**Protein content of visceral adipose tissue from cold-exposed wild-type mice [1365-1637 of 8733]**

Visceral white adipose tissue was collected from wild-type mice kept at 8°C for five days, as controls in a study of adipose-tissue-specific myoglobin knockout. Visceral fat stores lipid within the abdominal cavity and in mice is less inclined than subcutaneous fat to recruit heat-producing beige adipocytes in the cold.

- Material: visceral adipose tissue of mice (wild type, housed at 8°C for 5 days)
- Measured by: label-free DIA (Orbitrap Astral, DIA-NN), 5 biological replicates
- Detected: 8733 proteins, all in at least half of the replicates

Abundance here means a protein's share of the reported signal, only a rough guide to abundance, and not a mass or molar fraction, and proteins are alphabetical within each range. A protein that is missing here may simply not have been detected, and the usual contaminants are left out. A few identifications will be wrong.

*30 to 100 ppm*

| Gene | Accession | Protein name |
| --- | --- | --- |
| Aacs | Q9D2R0 | Acetoacetyl-CoA synthetase |
| Abce1 | P61222 | ATP-binding cassette sub-family E member 1 |
| Abcf1 | Q6P542 | ATP-binding cassette sub-family F member 1 |
| Ablim3 | Q69ZX8 | Actin-binding LIM protein 3 |
| Acaa1b | Q8VCH0 | 3-ketoacyl-CoA thiolase B, peroxisomal |
| Acad10 | Q8K370 | Acyl-CoA dehydrogenase family member 10 |
| Ace | P09470 | Angiotensin-converting enzyme |
| Acot13 | Q9CQR4 | Acyl-coenzyme A thioesterase 13 |
| Acot7 | Q91V12 | Cytosolic acyl coenzyme A thioester hydrolase |
| Actg2 | P63268 | Actin, gamma-enteric smooth muscle |
| Add1 | Q9QYC0 | Alpha-adducin |
| Add3 | Q9QYB5 | Gamma-adducin |
| Adsl | P54822 | Adenylosuccinate lyase |
| Afdn | Q9QZQ1 | Afadin |
| Ak1 | Q9R0Y5 | Adenylate kinase isoenzyme 1 |
| Akr1c13 | Q8VC28 | Aldo-keto reductase family 1 member C13 |
| Alad | P10518 | Delta-aminolevulinic acid dehydratase |
| Aldh5a1 | Q8BWF0 | Succinate-semialdehyde dehydrogenase, mitochondrial |
| Alox5ap | P30355 | Arachidonate 5-lipoxygenase-activating protein |
| Aox1 | O54754 | Aldehyde oxidase 1 |
| Ap1g1 | P22892 | AP-1 complex subunit gamma-1 |
| Aqp7 | O54794 | Aquaporin-7 |
| Arf6 | P62331 | ADP-ribosylation factor 6 |
| Arg1 | Q61176 | Arginase-1 |
| Arl1 | P61211 | ADP-ribosylation factor-like protein 1 |
| Arl3 | Q9WUL7 | ADP-ribosylation factor-like protein 3 |
| Asl | Q91YI0 | Argininosuccinate lyase |
| Atad1 | Q9D5T0 | Outer mitochondrial transmembrane helix translocase |
| Atad3a | Q925I1 | ATPase family AAA domain-containing protein 3A |
| Atf1 | P81269 | Cyclic AMP-dependent transcription factor ATF-1 |
| Atg7 | Q9D906 | Ubiquitin-like modifier-activating enzyme ATG7 |
| Atl2 | Q6PA06 | Atlastin-2 |
| Atp6v0d1 | P51863 | V-type proton ATPase subunit d 1 |
| Azgp1 | Q64726 | Zinc-alpha-2-glycoprotein |
| C1qtnf9 | Q4ZJN1 | Complement C1q and tumor necrosis factor-related protein 9 |
| C7 | D3YXF5 | Complement component C7 |
| C8a | Q8K182 | Complement component C8 alpha chain |
| Calu | O35887 | Calumenin |
| Caprin1 | Q60865 | Caprin-1 |
| Casp1 | P29452 | Caspase-1 |
| Cbr4 | Q91VT4 | 3-oxoacyl-[acyl-carrier-protein] reductase |
| Ccdc9 | Q8VC31 | Coiled-coil domain-containing protein 9 |
| Cd300lg | Q1ERP8 | CMRF35-like molecule 9 |
| Cdc23 | Q8BGZ4 | Cell division cycle protein 23 homolog |
| Chchd6 | Q91VN4 | MICOS complex subunit Mic25 |
| Chdh | Q8BJ64 | Choline dehydrogenase, mitochondrial |
| Cisd2 | Q9CQB5 | CDGSH iron-sulfur domain-containing protein 2 |
| Clip1 | Q922J3 | CAP-Gly domain-containing linker protein 1 |
| Clu | Q06890 | Clusterin |
| Cog6 | Q8R3I3 | Conserved oligomeric Golgi complex subunit 6 |
| Col4a2 | P08122 | Collagen alpha-2(IV) chain |
| Cops2 | P61202 | COP9 signalosome complex subunit 2 |
| Cops4 | O88544 | COP9 signalosome complex subunit 4 |
| Cox5a | P12787 | Cytochrome c oxidase subunit 5A, mitochondrial |
| Creld1 | Q91XD7 | Protein disulfide isomerase Creld1 |
| Crip1 | P63254 | Cysteine-rich protein 1 |
| Crip2 | Q9DCT8 | Cysteine-rich protein 2 |
| Cryl1 | Q99KP3 | Lambda-crystallin homolog |
| Cryz | P47199 | Quinone oxidoreductase |
| Csde1 | Q91W50 | Cold shock domain-containing protein E1 |
| Cstf1 | Q99LC2 | Cleavage stimulation factor subunit 1 |
| Ctsa | P16675 | Lysosomal protective protein |
| Cttn | Q60598 | Src substrate cortactin |
| Cygb | Q9CX80 | Cytoglobin |
| Czib | Q8BHG2 | CXXC motif containing zinc binding protein |
| Dab2 | P98078 | Disabled homolog 2 |
| Dazap1 | Q9JII5 | DAZ-associated protein 1 |
| Dctn2 | Q99KJ8 | Dynactin subunit 2 |
| Dctn3 | Q9Z0Y1 | Dynactin subunit 3 |
| Ddx21 | Q9JIK5 | Nucleolar RNA helicase 2 |
| Ddx6 | P54823 | Probable ATP-dependent RNA helicase DDX6 |
| Des | P31001 | Desmin |
| Dglucy | Q8BH86 | D-glutamate cyclase, mitochondrial |
| Dnaja1 | P63037 | DnaJ homolog subfamily A member 1 |
| Dnajb11 | Q99KV1 | DnaJ homolog subfamily B member 11 |
| Dpm1 | O70152 | Dolichol-phosphate mannosyltransferase subunit 1 |
| Dync1li2 | Q6PDL0 | Cytoplasmic dynein 1 light intermediate chain 2 |
| Eea1 | Q8BL66 | Early endosome antigen 1 |
| Eef1d | P57776 | Elongation factor 1-delta |
| Efhd2 | Q9D8Y0 | EF-hand domain-containing protein D2 |
| Efr3a | Q8BG67 | Protein EFR3 homolog A |
| Eftud2 | O08810 | 116 kDa U5 small nuclear ribonucleoprotein component |
| Eif2s2 | Q99L45 | Eukaryotic translation initiation factor 2 subunit 2 |
| Eif4g2 | Q62448 | Eukaryotic translation initiation factor 4 gamma 2 |
| Eif4h | Q9WUK2 | Eukaryotic translation initiation factor 4H |
| Eif6 | O55135 | Eukaryotic translation initiation factor 6 |
| Emc2 | Q9CRD2 | ER membrane protein complex subunit 2 |
| Emc7 | Q9EP72 | Endoplasmic reticulum membrane protein complex subunit 7 |
| Epb41l1 | Q9Z2H5 | Band 4.1-like protein 1 |
| Etf1 | Q8BWY3 | Eukaryotic peptide chain release factor subunit 1 |
| Farsb | Q9WUA2 | Phenylalanine--tRNA ligase beta subunit |
| Fdps | Q920E5 | Farnesyl pyrophosphate synthase |
| Gab2 | Q9Z1S8 | GRB2-associated-binding protein 2 |
| Galk1 | Q9R0N0 | Galactokinase |
| Galk2 | Q68FH4 | N-acetylgalactosamine kinase |
| Gamt | O35969 | Guanidinoacetate N-methyltransferase |
| Gart | Q64737 | Trifunctional purine biosynthetic protein adenosine-3 |
| Ggt5 | Q9Z2A9 | Glutathione hydrolase 5 proenzyme |
| Gimap4 | Q99JY3 | GTPase IMAP family member 4 |
| Glg1 | Q61543 | Golgi apparatus protein 1 |
| Glo1 | Q9CPU0 | Lactoylglutathione lyase |
| Gnai3 | Q9DC51 | Guanine nucleotide-binding protein G(i) subunit alpha-3 |
| Gnpat | P98192 | Dihydroxyacetone phosphate acyltransferase |
| Gnpda1 | O88958 | Glucosamine-6-phosphate deaminase 1 |
| Gopc | Q8BH60 | Golgi-associated PDZ and coiled-coil motif-containing protein |
| Got1 | P05201 | Aspartate aminotransferase, cytoplasmic |
| Gpat3 | Q8C0N2 | Glycerol-3-phosphate acyltransferase 3 |
| Gpd1l | Q3ULJ0 | Glycerol-3-phosphate dehydrogenase 1-like protein |
| Grpel1 | Q99LP6 | GrpE protein homolog 1, mitochondrial |
| Gsr | P47791 | Glutathione reductase, mitochondrial |
| Gvin1 | Q80SU7 | Interferon-induced very large GTPase 1 |
| Hexa | P29416 | Beta-hexosaminidase subunit alpha |
| Hip1 | Q8VD75 | Huntingtin-interacting protein 1 |
| Hk1 | P17710 | Hexokinase-1 |
| Hmgcl | P38060 | Hydroxymethylglutaryl-CoA lyase, mitochondrial |
| Hnrnpa0 | Q9CX86 | Heterogeneous nuclear ribonucleoprotein A0 |
| Hsd17b11 | Q9EQ06 | Estradiol 17-beta-dehydrogenase 11 |
| Hsd17b8 | P50171 | (3R)-3-hydroxyacyl-CoA dehydrogenase |
| Htatip2 | Q9Z2G9 | Protein HTATIP2 |
| Ide | Q9JHR7 | Insulin-degrading enzyme |
| Ifitm3 | Q9CQW9 | Interferon-induced transmembrane protein 3 |
| Inf2 | Q0GNC1 | Inverted formin-2 |
| Ints7 | Q7TQK1 | Integrator complex subunit 7 |
| Ipo5 | Q8BKC5 | Importin-5 |
| Ipo7 | Q9EPL8 | Importin-7 |
| Itgb3 | O54890 | Integrin beta-3 |
| Jagn1 | Q5XKN4 | Protein jagunal homolog 1 |
| Krt7 | Q9DCV7 | Keratin, type II cytoskeletal 7 |
| Lactb2 | Q99KR3 | Endoribonuclease LACTB2 |
| Lbp | Q61805 | Lipopolysaccharide-binding protein |
| Ldah | Q8BVA5 | Lipid droplet-associated hydrolase |
| Lima1 | Q9ERG0 | LIM domain and actin-binding protein 1 |
| Lrpprc | Q6PB66 | Leucine-rich PPR motif-containing protein, mitochondrial |
| Map2k4 | P47809 | Dual specificity mitogen-activated protein kinase kinase 4 |
| Mapk14 | P47811 | Mitogen-activated protein kinase 14 |
| Mecp2 | Q9Z2D6 | Methyl-CpG-binding protein 2 |
| Metap2 | O08663 | Methionine aminopeptidase 2 |
| Mme | Q61391 | Neprilysin |
| Msrb3 | Q8BU85 | Methionine-R-sulfoxide reductase B3, mitochondrial |
| Myl6 | Q60605 | Myosin light polypeptide 6 |
| Naaa | Q9D7V9 | N-acylethanolamine-hydrolyzing acid amidase |
| Nadsyn1 | Q711T7 | Glutamine-dependent NAD(+) synthetase |
| Nans | Q99J77 | N-acetylneuraminate-9-phosphate synthase |
| Naxd | Q9CZ42 | ATP-dependent (S)-NAD(P)H-hydrate dehydratase |
| Nceh1 | Q8BLF1 | Neutral cholesterol ester hydrolase 1 |
| Nckap1 | P28660 | Nck-associated protein 1 |
| Ncln | Q8VCM8 | BOS complex subunit NCLN |
| Ndrg2 | Q9QYG0 | Protein NDRG2 |
| Ndufa7 | Q9Z1P6 | NADH dehydrogenase [ubiquinone] 1 alpha subcomplex subunit 7 |
| Ndufb8 | Q9D6J5 | NADH dehydrogenase [ubiquinone] 1 beta subcomplex subunit 8, mitochondrial |
| Nherf2 | Q9JHL1 | Na(+)/H(+) exchange regulatory cofactor NHE-RF2 |
| Niban1 | Q3UW53 | Protein Niban 1 |
| Nomo1 | Q6GQT9 | BOS complex subunit NOMO1 |
| Nono | Q99K48 | Non-POU domain-containing octamer-binding protein |
| Nras | P08556 | GTPase NRas |
| Nucb1 | Q02819 | Nucleobindin-1 |
| Nudc | O35685 | Nuclear migration protein nudC |
| Nudt5 | Q9JKX6 | ADP-sugar pyrophosphatase |
| Nup153 | E9Q3G8 | Nuclear pore complex protein Nup153 |
| Nup210 | Q9QY81 | Nuclear pore membrane glycoprotein 210 |
| Nup98 | Q6PFD9 | Nuclear pore complex protein Nup98-Nup96 |
| Odr4 | Q4PJX1 | Protein odr-4 homolog |
| P4ha1 | Q60715 | Prolyl 4-hydroxylase subunit alpha-1 |
| P84750 | P84750 | Ig kappa chain V region Mem5 |
| Paics | Q9DCL9 | Bifunctional phosphoribosylaminoimidazole carboxylase/phosphoribosylaminoimidazole succinocarboxamide synthetase |
| Pdcd10 | Q8VE70 | Programmed cell death protein 10 |
| Pdlim1 | O70400 | PDZ and LIM domain protein 1 |
| Pdlim5 | Q8CI51 | PDZ and LIM domain protein 5 |
| Pdxdc1 | Q99K01 | Pyridoxal-dependent decarboxylase domain-containing protein 1 |
| Pex14 | Q9R0A0 | Peroxisomal membrane protein PEX14 |
| Pgam2 | O70250 | Phosphoglycerate mutase 2 |
| Pgm2 | Q7TSV4 | Phosphopentomutase |
| Pgp | Q8CHP8 | Glycerol-3-phosphate phosphatase |
| Pgrmc2 | Q80UU9 | Membrane-associated progesterone receptor component 2 |
| Phlda3 | Q9WV95 | Pleckstrin homology-like domain family A member 3 |
| Pigs | Q6PD26 | GPI-anchor transamidase component PIGS |
| Pik3cb | Q8BTI9 | Phosphatidylinositol 4,5-bisphosphate 3-kinase catalytic subunit beta isoform |
| Pitrm1 | Q8K411 | Presequence protease, mitochondrial |
| Plin3 | Q9DBG5 | Perilipin-3 |
| Plpp3 | Q99JY8 | Phospholipid phosphatase 3 |
| Ppic | P30412 | Peptidyl-prolyl cis-trans isomerase C |
| Ppp1cb | P62141 | Serine/threonine-protein phosphatase PP1-beta catalytic subunit |
| Ppp2r1b | Q7TNP2 | Serine/threonine-protein phosphatase 2A 65 kDa regulatory subunit A beta isoform |
| Ppp2r2a | Q6P1F6 | Serine/threonine-protein phosphatase 2A 55 kDa regulatory subunit B alpha isoform |
| Ppp3ca | P63328 | Protein phosphatase 3 catalytic subunit alpha |
| Prkag1 | O54950 | 5'-AMP-activated protein kinase subunit gamma-1 |
| Prpf19 | Q99KP6 | Pre-mRNA-processing factor 19 |
| Prpf8 | Q99PV0 | Pre-mRNA-processing-splicing factor 8 |
| Ptgr3 | Q8BGC4 | Prostaglandin reductase-3 |
| Ptrh2 | Q8R2Y8 | Peptidyl-tRNA hydrolase 2, mitochondrial |
| Pxn | Q8VI36 | Paxillin |
| Qki | Q9QYS9 | KH domain-containing RNA-binding protein QKI |
| Rab21 | P35282 | Ras-related protein Rab-21 |
| Rab34 | Q64008 | Ras-related protein Rab-34 |
| Rab3gap2 | Q8BMG7 | Rab3 GTPase-activating protein non-catalytic subunit |
| Rab5a | Q9CQD1 | Ras-related protein Rab-5A |
| Rab5b | P61021 | Ras-related protein Rab-5B |
| Rab8a | P55258 | Ras-related protein Rab-8A |
| Rab8b | P61028 | Ras-related protein Rab-8B |
| Rad23b | P54728 | UV excision repair protein RAD23 homolog B |
| Ralb | Q9JIW9 | Ras-related protein Ral-B |
| Rasa4 | Q6PFQ7 | Ras GTPase-activating protein 4 |
| Rbbp7 | Q60973 | Histone-binding protein RBBP7 |
| Rbms1 | Q91W59 | RNA-binding motif, single-stranded-interacting protein 1 |
| Rbmxl1 | Q91VM5 | RNA binding motif protein, X-linked-like-1 |
| Rpl13a | P19253 | Large ribosomal subunit protein uL13 |
| Rpl18a | P62717 | Large ribosomal subunit protein eL20 |
| Rpl21 | O09167 | Large ribosomal subunit protein eL21 |
| Rpl24 | Q8BP67 | Large ribosomal subunit protein eL24 |
| Rpl29 | P47915 | Large ribosomal subunit protein eL29 |
| Rpl38 | Q9JJI8 | Large ribosomal subunit protein eL38 |
| Rpl8 | P62918 | Large ribosomal subunit protein uL2 |
| Rragc | Q99K70 | Ras-related GTP-binding protein C |
| Scamp2 | Q9ERN0 | Secretory carrier-associated membrane protein 2 |
| Scfd1 | Q8BRF7 | Sec1 family domain-containing protein 1 |
| Scn7a | B1AYL1 | Sodium channel protein type 7 subunit alpha |
| Sdhd | Q9CXV1 | Succinate dehydrogenase [ubiquinone] cytochrome b small subunit, mitochondrial |
| Serpind1 | P49182 | Heparin cofactor 2 |
| Sf3b6 | P59708 | Splicing factor 3B subunit 6 |
| Skic2 | Q6NZR5 | Superkiller complex protein 2 |
| Snrnp200 | Q6P4T2 | U5 small nuclear ribonucleoprotein 200 kDa helicase |
| Snrnp70 | Q62376 | U1 small nuclear ribonucleoprotein 70 kDa |
| Snrpb | P27048 | Small nuclear ribonucleoprotein-associated protein B |
| Snrpd2 | P62317 | Small nuclear ribonucleoprotein Sm D2 |
| Snrpg | P62309 | Small nuclear ribonucleoprotein G |
| Snx6 | Q6P8X1 | Sorting nexin-6 |
| Sparc | P07214 | SPARC |
| Spcs1 | Q9D958 | Signal peptidase complex subunit 1 |
| Spcs2 | Q9CYN2 | Signal peptidase complex subunit 2 |
| Sqor | Q9R112 | Sulfide:quinone oxidoreductase, mitochondrial |
| Srp54 | P14576 | Signal recognition particle subunit SRP54 |
| Srpra | Q9DBG7 | Signal recognition particle receptor subunit alpha |
| Srsf1 | Q6PDM2 | Serine/arginine-rich splicing factor 1 |
| Stag2 | O35638 | Cohesin subunit SA-2 |
| Stat3 | P42227 | Signal transducer and activator of transcription 3 |
| Steap3 | Q8CI59 | Metalloreductase STEAP3 |
| Strap | Q9Z1Z2 | Serine-threonine kinase receptor-associated protein |
| Stx7 | O70439 | Syntaxin-7 |
| Supt16h | Q920B9 | FACT complex subunit SPT16 |
| Surf4 | Q64310 | Surfeit locus protein 4 |
| Swap70 | Q6A028 | Switch-associated protein 70 |
| Syne2 | Q6ZWQ0 | Nesprin-2 |
| Tars1 | Q9D0R2 | Threonine--tRNA ligase 1, cytoplasmic |
| Tcea1 | P10711 | Transcription elongation factor A protein 1 |
| Thbs1 | P35441 | Thrombospondin-1 |
| Thnsl1 | Q8BH55 | Threonine synthase-like 1 |
| Timm44 | O35857 | Mitochondrial import inner membrane translocase subunit TIM44 |
| Tlk1 | Q8C0V0 | Serine/threonine-protein kinase tousled-like 1 |
| Tmed3 | Q78IS1 | Transmembrane emp24 domain-containing protein 3 |
| Tmed4 | Q8R1V4 | Transmembrane emp24 domain-containing protein 4 |
| Tmem33 | Q9CR67 | Transmembrane protein 33 |
| Tmod3 | Q9JHJ0 | Tropomodulin-3 |
| Tnpo1 | Q8BFY9 | Transportin-1 |
| Tollip | Q9QZ06 | Toll-interacting protein |
| Trappc12 | Q8K2L8 | Trafficking protein particle complex subunit 12 |
| Trappc6b | Q9D289 | Trafficking protein particle complex subunit 6B |
| Trim56 | Q80VI1 | E3 ubiquitin-protein ligase TRIM56 |
| Txnrd2 | Q9JLT4 | Thioredoxin reductase 2, mitochondrial |
| Uaca | Q8CGB3 | Uveal autoantigen with coiled-coil domains and ankyrin repeats |
| Ube2j1 | Q9JJZ4 | Ubiquitin-conjugating enzyme E2 J1 |
| Ube2m | P61082 | NEDD8-conjugating enzyme Ubc12 |
| Ufc1 | Q9CR09 | Ubiquitin-fold modifier-conjugating enzyme 1 |
| Ufm1 | P61961 | Ubiquitin-fold modifier 1 |
| Ugt1a6 | Q64435 | UDP-glucuronosyltransferase 1A6 |
| Vars1 | Q9Z1Q9 | Valine--tRNA ligase |
| Virma | A2AIV2 | Protein virilizer homolog |
| Vps25 | Q9CQ80 | Vacuolar protein-sorting-associated protein 25 |
| Vps35l | Q8BWQ6 | VPS35 endosomal protein-sorting factor-like |
| Vwa8 | Q8CC88 | von Willebrand factor A domain-containing protein 8 |
| Washc4 | Q3UMB9 | WASH complex subunit 4 |
| Wdr82 | Q8BFQ4 | WD repeat-containing protein 82 |
| Yars1 | Q91WQ3 | Tyrosine--tRNA ligase, cytoplasmic |
| Zyx | Q62523 | Zyxin |